Danio rerio dbt (Dihydrolipoamide acetyltransferase component of pyruvate dehydrogenase complex) [A0A0R4INZ8]

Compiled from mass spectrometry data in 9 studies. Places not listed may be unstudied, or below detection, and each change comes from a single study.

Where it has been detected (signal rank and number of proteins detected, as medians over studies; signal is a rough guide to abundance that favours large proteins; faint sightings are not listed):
- ventricle	rank 210 of 5000 (1 study)
- atrium	rank 260 of 5300 (1 study)
- liver	rank 1000 of 5200 (1 study)
- larval trunk	rank 1200 of 5700 (1 study)
- heart atrium	rank 480 of 830 (1 study)
- eye	rank 920 of 2700 (1 study)
- sperm	rank 1200 of 4700 (1 study)
- PAC2 cells	rank 1600 of 6400 (1 study)
- larva	rank 1600 of 6000 (1 study)

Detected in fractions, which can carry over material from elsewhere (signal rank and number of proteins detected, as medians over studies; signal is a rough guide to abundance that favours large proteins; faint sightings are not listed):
- skeletal muscle, mitochondria	rank 270 of 1100 (1 study)